== Proteins co-immunoprecipitated with SCAI (C-terminal antibody) from Xenopus laevis egg extract ==

SCAI was immunoprecipitated from Xenopus laevis egg extract with an antibody raised against its C-terminal region, and the captured proteins were compared with a control IgG pull-down. Benzonase was added to the extract to digest nucleic acids, and the beads were washed with high salt. SCAI is reported to partner with DNA polymerase zeta, the translesion polymerase that extends past damaged bases.

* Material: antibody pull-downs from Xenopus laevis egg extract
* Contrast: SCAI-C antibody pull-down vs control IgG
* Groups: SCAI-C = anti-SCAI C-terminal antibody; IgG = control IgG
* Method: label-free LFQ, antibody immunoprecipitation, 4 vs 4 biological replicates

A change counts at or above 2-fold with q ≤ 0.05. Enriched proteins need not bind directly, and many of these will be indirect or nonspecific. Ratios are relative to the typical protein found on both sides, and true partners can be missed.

Of 681 proteins tested, 282 were enriched.

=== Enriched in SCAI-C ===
* LOC494758 protein (brf1) | 1900-fold
* FACT complex subunit SPT16 (supt16h) | 460-fold
* Uncharacterized protein (XELAEV_18029372mg) | 420-fold
* Symplekin (sympk) | 300-fold
* DNA polymerase zeta (rev3l) | 280-fold
* Cstf3-prov protein (cstf3) | 230-fold
* pre-mRNA 3' end processing protein WDR33 (wdr33) | 210-fold
* Replication factor C subunit 1 (rfc1) | 180-fold
* LOC443579 protein (rnf219) | 150-fold
* MGC80325 protein (MGC80325) | 140-fold
* Cleavage and polyadenylation specificity factor subunit 2 (cpsf2) | 140-fold
* Tubulin beta-4 chain (tubb4) | 130-fold
* Tubulin alpha chain (LOC397931) | 130-fold
* Uncharacterized protein (XELAEV_18039612mg) | 120-fold
* Uncharacterized protein prr14l.L (prr14l) | 110-fold
* Mediator of RNA polymerase II transcription subunit 24 (med24) | 110-fold
* Uncharacterized protein (XELAEV_18038662mg) | 110-fold
* protein timeless homolog isoform X1 (XELAEV_18015894mg) | 97-fold
* Uncharacterized protein (med14) | 96-fold
* FACT complex subunit SSRP1 (ssrp1) | 94-fold
* Mediator of RNA polymerase II transcription subunit 23 (med23) | 78-fold
* LOC432232 protein (LOC432232) | 77-fold
* Fanconi anemia group B protein (XELAEV_18011610mg) | 74-fold
* Uncharacterized protein LOC108712538 (XELAEV_18019765mg) | 70-fold
* Mediator of RNA polymerase II transcription subunit 6 (med6) | 65-fold
* Cstf-64-prov protein (cstf-64-prov) | 63-fold
* MGC115007 protein (rfc3) | 58-fold
* Coactivator-associated arginine methyltransferase 1-a (carm1p1) | 58-fold
* mapre1 | 56-fold
* Mediator of RNA polymerase II transcription subunit 17 (med17) | 50-fold
* Mediator of RNA polymerase II transcription subunit 1 (LOC443618) | 49-fold
* Mediator of RNA polymerase II transcription subunit 4 (med4) | 45-fold
* DNA-directed RNA polymerase subunit (polr2a) | 44-fold
* Mediator of RNA polymerase II transcription subunit 26 (med26) | 43-fold
* Uncharacterized protein (XELAEV_18023518mg) | 42-fold
* KH domain-containing, RNA-binding, signal transduction-associated protein 1 (khdrbs1) | 41-fold
* Uncharacterized protein (XELAEV_18043677mg) | 41-fold
* Uncharacterized protein (XELAEV_18015150mg) | 35-fold
* MGC81391 protein (rfc2) | 33-fold
* RFC2 protein (rfc4) | 33-fold
* Shugoshin 1 (sgo1) | 32-fold
* Afadin- and alpha-actinin-binding protein A (ssx2ip-a) | 32-fold
* DNA repair protein REV1 (rev1) | 31-fold
* Breast cancer type 2 susceptibility protein (BRCA2) | 31-fold
* Wee1-like protein kinase 2-C (wee2-c) | 31-fold
* LOC398563 protein (LOC398563) | 29-fold
* Nuclear receptor coactivator 5 L homeolog isoform X1 (ncoa5) | 28-fold
* Uncharacterized protein (XELAEV_18034144mg) | 25-fold
* DNA primase (prim1) | 25-fold
* Peptidylprolyl isomerase (fkbp15) | 24-fold
* Rho GTPase-activating protein 11A (XELAEV_18042563mg) | 24-fold
* RecQ-like DNA helicase BLM (XELAEV_18018489mg) | 23-fold
* MGC68765 protein (smtn) | 23-fold
* Mediator of RNA polymerase II transcription subunit 8-A (med8-a/med8-b) | 23-fold
* Nuclear receptor coactivator 5 isoform X2 (XELAEV_18022448mg) | 23-fold
* Eukaryotic Translation initiation factor 4E Nuclear import factor 1 S homeolog isoform X3 (XELAEV_18010480mg) | 21-fold
* Uncharacterized protein (cpsf3) | 19-fold
* LOC100049142 protein (LOC100049142) | 19-fold
* MGC81268 protein (g3bp2) | 18-fold
* DNA polymerase delta p66 subunit (pold3) | 18-fold
* LOC733419 protein (LOC733419) | 18-fold
* 5'-3' DNA helicase ZGRF1 (XELAEV_18005658mg) | 18-fold
* Mediator of RNA polymerase II transcription subunit 18 (med18) | 18-fold
* DNA annealing helicase and endonuclease ZRANB3 (zranb3) | 17-fold
* MGC81924 protein (dnajb11) | 16-fold
* High mobility group protein 20A (hmg20a) | 16-fold
* Kinesin-like protein (LOC398650) | 16-fold
* DNA polymerase alpha catalytic subunit (pola1) | 15-fold
* Fanconi anemia complementation group A (fanca) | 15-fold
* Mediator of RNA polymerase II transcription subunit 29 (med29) | 14-fold
* Paired amphipathic helix protein Sin3a (sin3a) | 14-fold
* Cyclin-dependent kinase 8 (cdk8) | 14-fold
* Mediator of RNA polymerase II transcription subunit 16 (med16) | 13-fold
* Zinc finger protein 609 isoform X1 (XELAEV_18018079mg) | 13-fold
* Mediator of RNA polymerase II transcription subunit 22 (med22) | 12-fold
* Serine/threonine-protein phosphatase 4 regulatory subunit 3 (smek1) | 12-fold
* Nipped-B protein (nipbl) | 12-fold
* Mediator of RNA polymerase II transcription subunit 15 (LOC398566) | 12-fold
* Uncharacterized protein (XELAEV_18030905mg) | 12-fold
* Uncharacterized protein (XELAEV_18038407mg) | 10-fold
* Zinc finger CCCH-type containing 11A S homeolog isoform X1 (zc3h11a) | 10-fold
* Serine/threonine protein phosphatase 2A regulatory subunit (ppp2r5c) | 9.8-fold
* Uncharacterized protein LOC108698338 (XELAEV_18038679mg) | 9.2-fold
* Mediator of RNA polymerase II transcription subunit 11 (med11) | 8.7-fold
* Nicotinamide-nucleotide adenylyltransferase (nmnat1) | 8.3-fold
* Ercc4-prov protein (ercc4) | 8.2-fold
* Serine/threonine-protein phosphatase 4 regulatory subunit 2-A (ppp4r2-a) | 7.8-fold
* Uncharacterized protein (XELAEV_18018425mg) | 7.8-fold
* Claspin (clspn) | 7.4-fold
* Protein ELYS (ahctf1) | 7.4-fold
* Integrator complex subunit 5 (ints5) | 7.2-fold
* Fanconi anemia group J protein homolog (brip1.L) | 7.2-fold
* DNA polymerase delta subunit 2 (pold2) | 7.1-fold
* DNA helicase (atrx) | 7-fold
* E3 ubiquitin-protein ligase UBR5 (ubr5) | 7-fold
* YLP motif-containing protein 1 (ylpm1) | 7-fold
* Protein HEXIM1 (hexim1) | 6.7-fold
* MGC83774 protein (exosc10) | 6.5-fold
* DnaJ homolog subfamily B member 6-A (dnajb6-a) | 6.3-fold
* RNA polymerase II elongation factor ELL2 (ell2) | 6-fold
* DNA primase large subunit (LOC496363) | 5.8-fold
* Protein DBF4 homolog B (dbf4b) | 5.7-fold
* HJURP (hjurp) | 5.5-fold
* Uncharacterized protein (Rif1) | 5.2-fold
* Smoothelin isoform X1 (XELAEV_18010336mg) | 5.1-fold
* Transcription initiation factor TFIID subunit 6 (taf6) | 5-fold
* Uncharacterized protein (parn) | 4.6-fold
* Kinesin-like protein (LOC100158305) | 4.6-fold
* Wdr5-prov protein (wdr5) | 4.4-fold
* Integrator complex subunit 8 (ints8) | 4.3-fold
* LOC100036804 protein (taf5) | 4.2-fold
* Cytoskeleton-associated protein 5-A (ckap5-a) | 4.2-fold
* S100P-binding protein (s100pbp) | 4.1-fold
* Uncharacterized protein (XELAEV_18047431mg) | 4-fold
* Uncharacterized protein (XELAEV_18015171mg) | 3.8-fold
* Shugoshin-like protein 2 (sgol2) | 3.7-fold
* Nucleoporin NUP53 (nup35) | 3.7-fold
* Uncharacterized protein (XELAEV_18032696mg) | 3.6-fold
* MGC78791 protein (ints2) | 3.6-fold
* Importin subunit alpha-5 (kpna1) | 3.6-fold
* Uncharacterized protein (atf7ip) | 3.6-fold
* Uncharacterized protein (XELAEV_18045054mg) | 3.5-fold
* Uncharacterized protein (XELAEV_18033875mg) | 3.4-fold
* Sperm-associated antigen 5 (XELAEV_18011702mg) | 3.4-fold
* Cyclin-dependent kinase 1-B (cdk1-b) | 3.3-fold
* Biorientation of chromosomes in cell division protein 1-like 1 isoform X4 (XELAEV_18005139mg) | 3.3-fold
* Mitotic deacetylase-associated SANT domain protein isoform X2 (elmsan1) | 3.2-fold
* HELLS protein (hells) | 3.2-fold
* MGC53478 protein (dnaja2) | 3.2-fold
* Protein kinase Cdc7 (cdc7) | 3.1-fold
* Ppm1g-prov protein (ppm1g) | 3.1-fold
* Histone-lysine N-methyltransferase (setdb1) | 3-fold
* Cleavage and polyadenylation specificity factor subunit 5 (nudt21) | 3-fold
* LOC431975 protein (LOC431975) | 3-fold
* Chromodomain-helicase-DNA-binding protein 8 (chd8) | 2.9-fold
* E3 ubiquitin-protein ligase Hakai (cbll1) | 2.9-fold
* Kinesin-like protein (kif23) | 2.9-fold
* Centromere protein C (cenpc) | 2.8-fold
* Transcription initiation factor TFIID subunit (taf1) | 2.8-fold
* Uncharacterized protein (ticrr) | 2.7-fold
* E(Y)1 protein (taf9b) | 2.7-fold
* Uncharacterized protein (XELAEV_18031353mg) | 2.7-fold
* Protein virilizer homolog isoform X1 (virma) | 2.6-fold
* RuvB-like helicase (ruvbl1) | 2.6-fold
* RuvB-like 2 (ruvbl2) | 2.5-fold
* Cstf1-prov protein (cstf1-prov) | 2.5-fold
* Dnaja1-prov protein (dnaja1) | 2.5-fold
* Structure specific endonuclease subunit SLX4 (slx4) | 2.4-fold
* Uncharacterized protein (XELAEV_18026803mg) | 2.4-fold
* MGC53266 protein (XELAEV_18009547mg) | 2.4-fold
* LOC495149 protein (LOC495149) | 2.4-fold
* Zinc finger CCCH domain-containing protein 13 isoform X3 (zc3h13) | 2.2-fold
* E3 ubiquitin-protein ligase TRIM37 (trim37) | 2.1-fold
* Uncharacterized protein (XELAEV_18018893mg) | 2.1-fold
* MGC69166 protein (MGC69166) | 2.1-fold
* Uncharacterized protein (ints12) | 2.1-fold
* Uncharacterized protein (ints1) | 2.1-fold
* DNA-directed RNA polymerase subunit beta (polr2b) | 2.1-fold
* MGC64430 protein (rpl28) | 2-fold
* DNA topoisomerase 2-binding protein 1-A (topbp1-A/topbp1-B) | 2-fold

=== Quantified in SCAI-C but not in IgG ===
* Uncharacterized protein (znf326) | 4/4 replicates
* Tubulin alpha chain (XELAEV_18017873mg) | 4/4 replicates
* Probable ATP-dependent RNA helicase DDX4 (ddx4) | 4/4 replicates
* Phosphoserine aminotransferase (psat1) | 4/4 replicates
* Uncharacterized protein (XELAEV_18038452mg) | 4/4 replicates
* B52-prov protein (srsf6) | 4/4 replicates
* Eukaryotic translation initiation factor 4E (XELAEV_18021360mg) | 4/4 replicates
* MGC85411 protein (lsm6) | 4/4 replicates
* Uncharacterized protein LOC414454 isoform X3 (MGC83104) | 4/4 replicates
* Formin-2 (fmn2) | 4/4 replicates
* MGC80480 protein (rcn3) | 4/4 replicates
* Mitotic spindle assembly checkpoint protein MAD2B (mad2l2) | 4/4 replicates
* Tubulin beta chain (XELAEV_18019127mg) | 4/4 replicates
* Uncharacterized protein (XELAEV_18032563mg) | 4/4 replicates
* Prolyl 4-hydroxylase subunit alpha-1 (XELAEV_18034833mg) | 4/4 replicates
* Centromere protein S (cenps) | 4/4 replicates
* Tubulin alpha chain (tuba1a) | 4/4 replicates
* E3 ubiquitin-protein ligase FANCL (fancl) | 4/4 replicates
* G3bp-prov protein (g3bp1) | 4/4 replicates
* Mediator of RNA polymerase II transcription subunit 7-A (med7-a) | 4/4 replicates
* Ubiquitin carboxyl-terminal hydrolase 10-A (usp10-a) | 4/4 replicates
* Mediator of RNA polymerase II transcription subunit 10 (med10) | 4/4 replicates
* Fanconi anemia complementation group G variant 2 (FANCG) | 4/4 replicates
* LOC496057 protein (sdf2l1) | 4/4 replicates
* Mediator of RNA polymerase II transcription subunit 31-A (med31-a) | 4/4 replicates
* Uncharacterized protein (esf1) | 4/4 replicates
* Microtubule-associated protein RP/EB family member 1 (mapre1.L) | 4/4 replicates
* Uncharacterized protein (XELAEV_18024108mg) | 4/4 replicates
* Arginine/serine-rich coiled-coil 1 S homeolog (rsrc1) | 4/4 replicates
* U6 snRNA-associated Sm-like protein LSm2 (lsm2) | 4/4 replicates
* Mediator of RNA polymerase II transcription subunit 27-A (med27-a) | 4/4 replicates
* Uncharacterized protein (XELAEV_18009057mg) | 4/4 replicates
* Mediator of RNA polymerase II transcription subunit 31-B (med31-b) | 4/4 replicates
* Msx2-interacting protein (XELAEV_18036386mg) | 4/4 replicates
* Eukaryotic Translation initiation factor 4E transporter isoform X2 (LOC414649) | 4/4 replicates
* Uncharacterized protein (med25) | 4/4 replicates
* Poly(ADP-ribose) polymerase 2 S homeolog isoform X1 (parp2.S) | 4/4 replicates
* Cell cycle associated protein 1 S homeolog (caprin1) | 4/4 replicates
* FA complementation group C L homeolog isoform X1 (fancc) | 4/4 replicates
* Tubulin beta chain (tubb4a) | 4/4 replicates
* MGC82859 protein (med21) | 4/4 replicates
* MGC83530 protein (p4ha2) | 4/4 replicates
* Mediator of RNA polymerase II transcription subunit 19 (med19) | 4/4 replicates
* Uncharacterized protein (XELAEV_18046454mg) | 4/4 replicates
* Drebrin-like protein A (dbnl-a/dbnl-b) | 4/4 replicates
* LOC100037199 protein (sri) | 4/4 replicates
* LOC495318 protein (lsm4) | 4/4 replicates
* YEATS domain-containing protein 2 (yeats2) | 4/4 replicates
* MGC82837 protein (MGC82837) | 4/4 replicates
* Cdc23-prov protein (cdc23) | 4/4 replicates
* MGC81278 protein (anapc4) | 4/4 replicates
* Mediator of RNA polymerase II transcription subunit 30 (med30) | 4/4 replicates
* Cdc16-prov protein (cdc16) | 4/4 replicates
* MGC85219 protein (lsm5) | 4/4 replicates
* Cytoplasmic polyadenylation element-binding protein 1-B (cpeb1-b) | 4/4 replicates
* DNA polymerase alpha subunit B (pola2) | 4/4 replicates
* Hic2 protein (hic2) | 4/4 replicates
* Cyclin-C (ccnc) | 4/4 replicates
* peptidyl-tRNA hydrolase (XELAEV_18025973mg) | 4/4 replicates
* Uncharacterized protein (calu) | 4/4 replicates
* Uncharacterized protein (slx4ip) | 4/4 replicates
* Uncharacterized protein (XELAEV_18021464mg) | 4/4 replicates
* Cleavage and polyadenylation specificity factor subunit 4 (cpsf4) | 4/4 replicates
* Serine/threonine-protein phosphatase 4 regulatory subunit 3-B (ppp4r3b-b) | 4/4 replicates
* Serine/threonine-protein phosphatase PP1-gamma catalytic subunit B (ppp1cc-b/ppp1cc-a) | 4/4 replicates
* Uncharacterized protein (XELAEV_18013839mg) | 4/4 replicates
* M18BP1 isoform 1 (mis18bp1b) | 4/4 replicates
* Uncharacterized protein (XELAEV_18008048mg) | 4/4 replicates
* Mediator of RNA polymerase II transcription subunit 15 (med15) | 4/4 replicates
* MGC80358 protein (MGC80358) | 4/4 replicates
* Mediator of RNA polymerase II transcription subunit 13 (med13) | 4/4 replicates
* Transcription factor 20 isoform X2 (tcf20) | 4/4 replicates
* U7 snRNA-associated Sm-like protein LSm11 (lsm11) | 4/4 replicates
* Uncharacterized protein (XELAEV_18014747mg) | 4/4 replicates
* RNA polymerase-associated protein LEO1 (leo1) | 4/4 replicates
* Chromodomain Y-like protein (cdyl) | 4/4 replicates
* Nuclear nucleic acid-binding protein C1D (c1d) | 4/4 replicates
* DNA mismatch repair protein MutL-homolog 1 (mlh1) | 4/4 replicates
* Uncharacterized protein (ercc1) | 4/4 replicates
* GRB10-interacting GYF protein 1 (gigyf1) | 4/4 replicates
* Transcription elongation factor SPT5 (supt5h) | 4/4 replicates
* Cstf1-prov protein (cstf1) | 4/4 replicates
* Mediator of RNA polymerase II transcription subunit 13 (med13l) | 4/4 replicates
* Uncharacterized protein (XELAEV_18007829mg) | 4/4 replicates
* MGC115622 protein (eif4e2) | 4/4 replicates
* Uncharacterized protein (XELAEV_18025501mg) | 4/4 replicates
* LOC100049754 protein (lsm1) | 4/4 replicates
* G patch domain-containing protein 8 (gpatch8) | 4/4 replicates
* Cleavage and polyadenylation specificity factor subunit 4 (cpsf4l) | 4/4 replicates
* PC-esterase domain containing 1A L homeolog isoform X1 (pced1a) | 4/4 replicates
* Zinc finger protein 518A (znf518a) | 4/4 replicates
* LOC445830 protein (LOC445830) | 4/4 replicates
* Uncharacterized protein (XELAEV_18043711mg) | 4/4 replicates
* Uncharacterized protein (XELAEV_18039249mg) | 4/4 replicates
* Uncharacterized protein (XELAEV_18032562mg) | 4/4 replicates
* MGC68520 protein (snrnp25) | 4/4 replicates
* MGC132198 protein (fgfr1op) | 4/4 replicates
* Uncharacterized protein (mef2a) | 4/4 replicates
* Uncharacterized protein (XELAEV_18012272mg) | 4/4 replicates
* LOC495401 protein (rpa3) | 4/4 replicates
* Ubinuclein-2 isoform X1 (XELAEV_18023515mg) | 4/4 replicates
* Uncharacterized protein LOC496036 isoform X1 (LOC496036) | 4/4 replicates
* CASP8-associated protein 2 (XELAEV_18027276mg) | 4/4 replicates
* MGC85022 protein (wrap73) | 4/4 replicates
* Telomeric repeat-binding factor 2-interacting protein 1 (terf2ip) | 4/4 replicates
* Uncharacterized protein (XELAEV_18004872mg) | 4/4 replicates
* Wee1-like protein kinase (XELAEV_18019792mg) | 4/4 replicates
* Polk-prov protein (polk) | 4/4 replicates
* Uncharacterized protein (XELAEV_18044612mg) | 4/4 replicates
* Mitogen-activated protein kinase-binding protein 1 (mapkbp1) | 4/4 replicates
* Mediator of RNA polymerase II transcription subunit 9 (med9) | 4/4 replicates
* Fanconi anemia protein (fancm) | 4/4 replicates
* MGC68667 protein (mapre3) | 4/4 replicates
* MGC81140 protein (lap3) | 4/4 replicates
* LOC100036839 protein (rere) | 4/4 replicates
* NEDD4-binding protein 2-like 2 (n4bp2l2) | 4/4 replicates
* Structural maintenance of chromosomes protein 3 (smc3) | 4/4 replicates
* MGC80529 protein (cdc27) | 4/4 replicates
* DnaJ homolog subfamily A member 1 (XELAEV_18009673mg) | 4/4 replicates
* Serine/threonine-protein phosphatase 4 regulatory subunit 2-B (ppp4r2-b) | 4/4 replicates
* Uncharacterized protein (XELAEV_18041315mg) | 4/4 replicates
* FA complementation group G S homeolog isoform X1 (XELAEV_18011175mg) | 4/4 replicates

REV3L, the catalytic subunit of DNA polymerase zeta, is strongly enriched, and MAD2L2 (REV7) was detected only with the SCAI antibody. Also enriched are the FACT subunits SPT16 and SSRP1, mRNA 3'-end cleavage and polyadenylation factors (CPSF2, CSTF3, WDR33, symplekin) and several Mediator subunits. Partners seen with only one of the two SCAI antibodies could reflect antibody cross-reactivity.